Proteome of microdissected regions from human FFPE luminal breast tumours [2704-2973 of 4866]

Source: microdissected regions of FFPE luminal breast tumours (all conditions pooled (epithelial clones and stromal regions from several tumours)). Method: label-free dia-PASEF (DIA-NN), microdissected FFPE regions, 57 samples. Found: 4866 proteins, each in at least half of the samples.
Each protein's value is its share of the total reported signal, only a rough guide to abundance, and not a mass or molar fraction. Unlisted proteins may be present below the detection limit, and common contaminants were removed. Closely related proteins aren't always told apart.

gene,name,share (ppm)
SERPINA4,Kallistatin,38
CHMP1A,Charged multivesicular body protein 1a,38
PRRX1,Paired mesoderm homeobox protein 1,38
DNAJC1,DnaJ homolog subfamily C member 1,38
ABRAXAS2,BRISC complex subunit Abraxas 2,38
WDR13,WD repeat-containing protein 13,38
PFKM,"ATP-dependent 6-phosphofructokinase, muscle type",38
TJP2,Tight junction protein 2,38
P3H3,Prolyl 3-hydroxylase 3,38
AACS,Acetoacetyl-CoA synthetase,38
SCRN2,Secernin-2,38
SPIN1,Spindlin-1,38
DNAJA3,"DnaJ homolog subfamily A member 3, mitochondrial",37
CDC42EP4,Cdc42 effector protein 4,37
COX6C,Cytochrome c oxidase subunit 6C,37
MCM5,DNA replication licensing factor MCM5,37
RAB11FIP1,Rab11 family-interacting protein 1,37
ACADS,"Short-chain specific acyl-CoA dehydrogenase, mitochondrial",37
AP1S1,AP-1 complex subunit sigma-1A,37
RHOG,Rho-related GTP-binding protein RhoG,37
UBQLN2,Ubiquilin-2,37
THUMPD3,tRNA (guanine(6)-N(2))-methyltransferase THUMP3,37
CNP,"2',3'-cyclic-nucleotide 3'-phosphodiesterase",37
STX5,Syntaxin-5,37
ITGB4,Integrin beta-4,37
ECI2,Enoyl-CoA delta isomerase 2,37
F11R,Junctional adhesion molecule A,37
YIPF4,Protein YIPF4,37
SARS2,"Serine--tRNA ligase, mitochondrial",37
FAP,Prolyl endopeptidase FAP,37
COG7,Conserved oligomeric Golgi complex subunit 7,37
MIS12,Protein MIS12 homolog,37
PHKG2,"Phosphorylase b kinase gamma catalytic chain, liver/testis isoform",37
MARK2,Serine/threonine-protein kinase MARK2,37
ELMO1,Engulfment and cell motility protein 1,37
NCK2,Cytoplasmic protein NCK2,37
NDUFAF4,NADH dehydrogenase [ubiquinone] 1 alpha subcomplex assembly factor 4,37
PPOX,Protoporphyrinogen oxidase,37
SRRM1,Serine/arginine repetitive matrix protein 1,37
MRPS7,Small ribosomal subunit protein uS7m,37
WASHC4,WASH complex subunit 4,37
RAB3GAP2,Rab3 GTPase-activating protein non-catalytic subunit,37
RPS6KA1,Ribosomal protein S6 kinase alpha-1,37
PRCP,Lysosomal Pro-X carboxypeptidase,37
TNS3,Tensin-3,37
PIR,Pirin,37
HMOX1,Heme oxygenase 1,37
KIF2A,Kinesin-like protein KIF2A,37
NMI,N-myc-interactor,37
AGO3,Protein argonaute-3,37
KIFBP,KIF-binding protein,37
FXR2,RNA-binding protein FXR2,37
ANKFY1,Rabankyrin-5,37
PRPF39,Pre-mRNA-processing factor 39,36
REPS2,RalBP1-associated Eps domain-containing protein 2,36
GNL3,Guanine nucleotide-binding protein-like 3,36
STXBP1,Syntaxin-binding protein 1,36
RPA2,Replication protein A 32 kDa subunit,36
C1orf226,Uncharacterized protein C1orf226,36
MYO5B,Unconventional myosin-Vb,36
LYN,Tyrosine-protein kinase Lyn,36
MMP2,72 kDa type IV collagenase,36
MCM7,DNA replication licensing factor MCM7,36
VWA8,von Willebrand factor A domain-containing protein 8,36
CUTC,Copper homeostasis protein cutC homolog,36
FNTA,Protein farnesyltransferase/geranylgeranyltransferase type-1 subunit alpha,36
PFKP,"ATP-dependent 6-phosphofructokinase, platelet type",36
SORL1,Sortilin-related receptor,36
NDUFB7,NADH dehydrogenase [ubiquinone] 1 beta subcomplex subunit 7,36
ZHX2,Zinc fingers and homeoboxes protein 2,36
DMD,Dystrophin,36
SPTBN2,"Spectrin beta chain, non-erythrocytic 2",36
EIF2AK2,"Interferon-induced, double-stranded RNA-activated protein kinase",36
RBM42,RNA-binding protein 42,36
ISCA2,"Iron-sulfur cluster assembly 2 homolog, mitochondrial",36
USP8,Ubiquitin carboxyl-terminal hydrolase 8,36
CBR3,Carbonyl reductase [NADPH] 3,36
NUFIP2,FMR1-interacting protein NUFIP2,36
FN3KRP,Ketosamine-3-kinase,36
LRCH4,Leucine-rich repeat and calponin homology domain-containing protein 4,36
MYBBP1A,Myb-binding protein 1A,36
PLEKHA6,Pleckstrin homology domain-containing family A member 6,36
PPP1R12C,Protein phosphatase 1 regulatory subunit 12C,36
IGFBP2,Insulin-like growth factor-binding protein 2,36
POLB,DNA polymerase beta,36
ACSS1,"Acetyl-coenzyme A synthetase 2-like, mitochondrial",36
ANP32E,Acidic leucine-rich nuclear phosphoprotein 32 family member E,36
TIPRL,TIP41-like protein,36
VPS53,Vacuolar protein sorting-associated protein 53 homolog,36
CDS2,Phosphatidate cytidylyltransferase 2,36
PON1,Serum paraoxonase/arylesterase 1,36
SNX17,Sorting nexin-17,36
GGA2,ADP-ribosylation factor-binding protein GGA2,36
DCTN4,Dynactin subunit 4,36
GBA1,Lysosomal acid glucosylceramidase,36
CRNKL1,Crooked neck-like protein 1,36
TBC1D23,TBC1 domain family member 23,36
ANK3,Ankyrin-3,36
MXRA8,Matrix remodeling-associated protein 8,36
WFS1,Wolframin,36
IFT27,Intraflagellar transport protein 27 homolog,36
MRPS26,Small ribosomal subunit protein mS26,36
IRF2BP2,Interferon regulatory factor 2-binding protein 2,35
TAB1,TGF-beta-activated kinase 1 and MAP3K7-binding protein 1,35
AHCYL2,Adenosylhomocysteinase 3,35
LARS2,"Leucine--tRNA ligase, mitochondrial",35
PPP4R1,Serine/threonine-protein phosphatase 4 regulatory subunit 1,35
PKP2,Plakophilin-2,35
MRPL21,Large ribosomal subunit protein bL21m,35
NLN,"Neurolysin, mitochondrial",35
SEC61B,Protein transport protein Sec61 subunit beta,35
BCL7C,B-cell CLL/lymphoma 7 protein family member C,35
SIGIRR,Single Ig IL-1-related receptor,35
FKBP8,Peptidyl-prolyl cis-trans isomerase FKBP8,35
PRPS1,Ribose-phosphate pyrophosphokinase 1,35
GIT2,ARF GTPase-activating protein GIT2,35
NDUFA9,"NADH dehydrogenase [ubiquinone] 1 alpha subcomplex subunit 9, mitochondrial",35
MX2,Interferon-induced GTP-binding protein Mx2,35
GTF3C3,General transcription factor 3C polypeptide 3,35
FAM50A,Protein FAM50A,35
PPP2R5A,Serine/threonine-protein phosphatase 2A 56 kDa regulatory subunit alpha isoform,35
SERPINF2,Alpha-2-antiplasmin,35
NUP35,Nucleoporin NUP35,35
FARS2,"Phenylalanine--tRNA ligase, mitochondrial",35
ATP6V1C1,V-type proton ATPase subunit C 1,35
EFL1,Elongation factor-like GTPase 1,35
VCPIP1,Deubiquitinating protein VCPIP1,35
ABCD3,ATP-binding cassette sub-family D member 3,35
ARHGAP18,Rho GTPase-activating protein 18,35
TRIM47,E3 ubiquitin-protein ligase TRIM47,35
RABGEF1,Rab5 GDP/GTP exchange factor,35
LSM12,Protein LSM12,35
RAB35,Ras-related protein Rab-35,35
TMEM119,Transmembrane protein 119,35
XYLB,Xylulose kinase,35
PPIF,"Peptidyl-prolyl cis-trans isomerase F, mitochondrial",35
APBB1IP,Amyloid beta A4 precursor protein-binding family B member 1-interacting protein,35
CCDC47,PAT complex subunit CCDC47,35
ACYP2,Acylphosphatase-2,35
ITSN1,Intersectin-1,35
CRYBG1,Beta/gamma crystallin domain-containing protein 1,35
CDKN1B,Cyclin-dependent kinase inhibitor 1B,35
ANKRD13A,Ankyrin repeat domain-containing protein 13A,35
MX1,Interferon-induced GTP-binding protein Mx1,35
AGK,"Acylglycerol kinase, mitochondrial",35
RRP12,RRP12-like protein,35
PGR,Progesterone receptor,35
COG3,Conserved oligomeric Golgi complex subunit 3,35
FMR1,Fragile X messenger ribonucleoprotein 1,35
CLUH,Clustered mitochondria protein homolog,35
ATAD3B,ATPase family AAA domain-containing protein 3B,35
ARHGAP35,Rho GTPase-activating protein 35,35
PCM1,Pericentriolar material 1 protein,35
ADRM1,Proteasomal ubiquitin receptor ADRM1,35
GALT,Galactose-1-phosphate uridylyltransferase,35
TRIM65,E3 ubiquitin-protein ligase TRIM65,35
DIS3L2,DIS3-like exonuclease 2,34
ZC3H11A,Zinc finger CCCH domain-containing protein 11A,34
APIP,Methylthioribulose-1-phosphate dehydratase,34
JPT1,Jupiter microtubule associated homolog 1,34
VPS33B,Vacuolar protein sorting-associated protein 33B,34
RPAP3,RNA polymerase II-associated protein 3,34
APPL2,DCC-interacting protein 13-beta,34
WASH6P,WAS protein family homolog 6,34
HSPA12A,Heat shock 70 kDa protein 12A,34
NFYB,Nuclear transcription factor Y subunit beta,34
XRCC1,DNA repair protein XRCC1,34
RAP2C,Ras-related protein Rap-2c,34
EIF4G3,Eukaryotic translation initiation factor 4 gamma 3,34
MYO5A,Unconventional myosin-Va,34
THTPA,Thiamine-triphosphatase,34
QTRT2,Queuine tRNA-ribosyltransferase accessory subunit 2,34
PRRC2A,Protein PRRC2A,34
HSPA12B,Heat shock 70 kDa protein 12B,34
MRPL49,Large ribosomal subunit protein mL49,34
MBD2,Methyl-CpG-binding domain protein 2,34
WIZ,Protein Wiz,34
FKBP15,FK506-binding protein 15,34
RFTN1,Raftlin,34
CSTF1,Cleavage stimulation factor subunit 1,34
ITPR3,"Inositol 1,4,5-trisphosphate-gated calcium channel ITPR3",34
EFEMP2,EGF-containing fibulin-like extracellular matrix protein 2,34
NDUFB3,NADH dehydrogenase [ubiquinone] 1 beta subcomplex subunit 3,34
NAT10,RNA cytidine acetyltransferase,34
PURB,Transcriptional regulator protein Pur-beta,34
NUDT18,8-oxo-dGDP phosphatase NUDT18,34
MRPS9,Small ribosomal subunit protein uS9m,34
SYNPO,Synaptopodin,34
RCOR3,REST corepressor 3,34
THSD4,Thrombospondin type-1 domain-containing protein 4,34
STX10,Syntaxin-10,34
FCHO2,F-BAR domain only protein 2,34
DOCK10,Dedicator of cytokinesis protein 10,34
MRPL11,Large ribosomal subunit protein uL11m,34
RCOR1,REST corepressor 1,34
PDPK1,3-phosphoinositide-dependent protein kinase 1,34
UHRF2,E3 ubiquitin-protein ligase UHRF2,34
HEXA,Beta-hexosaminidase subunit alpha,34
PALM2AKAP2,PALM2-AKAP2 fusion protein,34
ACAP2,"Arf-GAP with coiled-coil, ANK repeat and PH domain-containing protein 2",34
NFU1,"NFU1 iron-sulfur cluster scaffold homolog, mitochondrial",34
CZIB,CXXC motif containing zinc binding protein,34
SBF1,Myotubularin-related protein 5,34
CNPY4,Protein canopy homolog 4,34
ENG,Endoglin,34
FCER1G,High affinity immunoglobulin epsilon receptor subunit gamma,34
RAB4B,Ras-related protein Rab-4B,34
POFUT1,GDP-fucose protein O-fucosyltransferase 1,34
FOXP1,Forkhead box protein P1,34
TMED1,Transmembrane emp24 domain-containing protein 1,34
GTF2A1,Transcription initiation factor IIA subunit 1,34
AARS2,"Alanine--tRNA ligase, mitochondrial",34
DDX54,ATP-dependent RNA helicase DDX54,34
XRN1,5'-3' exoribonuclease 1,34
SCYL1,N-terminal kinase-like protein,34
DAD1,Dolichyl-diphosphooligosaccharide--protein glycosyltransferase subunit DAD1,34
CDK5,Cyclin-dependent kinase 5,34
VPS28,Vacuolar protein sorting-associated protein 28 homolog,34
MRPL24,Large ribosomal subunit protein uL24m,33
HGH1,Protein HGH1 homolog,33
YME1L1,ATP-dependent zinc metalloprotease YME1L1,33
PLCG1,"1-phosphatidylinositol 4,5-bisphosphate phosphodiesterase gamma-1",33
RPRD1A,Regulation of nuclear pre-mRNA domain-containing protein 1A,33
ME1,NADP-dependent malic enzyme,33
DHX40,Probable ATP-dependent RNA helicase DHX40,33
EIF2B2,Translation initiation factor eIF2B subunit beta,33
CLPX,"ATP-dependent clpX-like chaperone, mitochondrial",33
MOV10,Helicase MOV-10,33
PHRF1,PHD and RING finger domain-containing protein 1,33
REL,Proto-oncogene c-Rel,33
NUDT16,U8 snoRNA-decapping enzyme,33
FRG1,Protein FRG1,33
LYRM7,Complex III assembly factor LYRM7,33
MTREX,Exosome RNA helicase MTR4,33
VMA12,Vacuolar ATPase assembly protein VMA12,33
ATP7A,Copper-transporting ATPase 1,33
ENDOG,"Endonuclease G, mitochondrial",33
NUDT3,Diphosphoinositol polyphosphate phosphohydrolase 1,33
CDKN2AIPNL,CDKN2AIP N-terminal-like protein,33
STIM1,Stromal interaction molecule 1,33
NEDD4,E3 ubiquitin-protein ligase NEDD4,33
ARFGAP1,ADP-ribosylation factor GTPase-activating protein 1,33
GATM,"Glycine amidinotransferase, mitochondrial",33
DUSP23,Dual specificity protein phosphatase 23,33
UTP14A,U3 small nucleolar RNA-associated protein 14 homolog A,33
CWF19L1,CWF19-like protein 1,33
CLYBL,"Citramalyl-CoA lyase, mitochondrial",33
GSTT2/GSTT2B,Glutathione S-transferase theta-2,33
FBXL8,F-box/LRR-repeat protein 8,33
PLXDC2,Plexin domain-containing protein 2,33
GMPR2,GMP reductase 2,33
RPIA,Ribose-5-phosphate isomerase,33
LYSMD2,LysM and putative peptidoglycan-binding domain-containing protein 2,33
MEPCE,7SK snRNA methylphosphate capping enzyme,33
CCDC50,Coiled-coil domain-containing protein 50,33
PIH1D1,PIH1 domain-containing protein 1,33
ERBIN,Erbin,33
ITIH5,Inter-alpha-trypsin inhibitor heavy chain H5,33
CBR4,3-oxoacyl-[acyl-carrier-protein] reductase,33
FNBP1,Formin-binding protein 1,33
RIDA,2-iminobutanoate/2-iminopropanoate deaminase,33
UNC119B,Protein unc-119 homolog B,33
ARL1,ADP-ribosylation factor-like protein 1,33
LRSAM1,E3 ubiquitin-protein ligase LRSAM1,33
RPRD2,Regulation of nuclear pre-mRNA domain-containing protein 2,33
PARN,Poly(A)-specific ribonuclease PARN,33
GABPA,GA-binding protein alpha chain,33
TIMP1,Metalloproteinase inhibitor 1,33
SEPTIN10,Septin-10,33
NRF1,Nuclear respiratory factor 1,33